== Rattus norvegicus Gng2 – Guanine nucleotide-binding protein subunit gamma ==

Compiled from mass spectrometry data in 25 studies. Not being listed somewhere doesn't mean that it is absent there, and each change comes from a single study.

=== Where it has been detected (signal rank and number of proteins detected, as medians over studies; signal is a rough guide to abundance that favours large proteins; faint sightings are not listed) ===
- cerebral cortex — rank 230 of 3900 (1 study)
- nucleus accumbens — rank 390 of 4600 (1 study)
- brain — rank 360 of 3300 (3 studies, 350 to 680)
- cortical neurons — rank 370 of 3300 (2 studies, 270 to 480)
- hippocampus — rank 440 of 4400 (9 studies, middle half 180 to 800)
- medial prefrontal cortex — rank 520 of 4500 (1 study)
- neocortex — rank 460 of 3300 (1 study)
- cerebellum molecular layer — rank 810 of 5100 (1 study)
- spinal dorsal horn — rank 560 of 1700 (1 study)
- cerebellar white matter — rank 1000 of 4900 (1 study)
- right atrium — rank 2000 of 5700 (1 study)
- visual cortex — rank 1200 of 1900 (1 study)
- left atrium — rank 2200 of 5600 (1 study)
- neurointermediate lobe of pituitary — rank 4000 of 7800 (1 study)
- medial amygdala — rank 3000 of 4500 (1 study)

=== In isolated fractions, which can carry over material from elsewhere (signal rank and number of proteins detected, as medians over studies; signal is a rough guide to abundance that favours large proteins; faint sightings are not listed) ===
- striatum, membranes — rank 230 of 2400 (1 study)
- brain, synaptic vesicles — rank 420 of 2300 (2 studies, 240 to 600)

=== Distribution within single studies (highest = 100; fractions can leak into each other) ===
- right atrium 100, left atrium 75, left ventricle 14, right ventricle 12

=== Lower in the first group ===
- membrane-enriched fraction of rat L6 myoblast cell line differentiated into myotubes; 1 day of differentiation vs undifferentiated myoblasts: 1.5× (n=3)
- membrane-enriched fraction of rat L6 myoblast cell line differentiated into myotubes; 3 days of differentiation vs undifferentiated myoblasts: 2.5× (n=3)
- membrane-enriched fraction of rat L6 myoblast cell line differentiated into myotubes; 7-day myotubes vs undifferentiated myoblasts: 2.9× (n=3)

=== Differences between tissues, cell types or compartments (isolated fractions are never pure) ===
- heart tissue of rats; left atrium vs left ventricle: 5.2× higher (n=3)
- heart tissue of rats; right atrium vs right ventricle: 7.1× higher (n=3)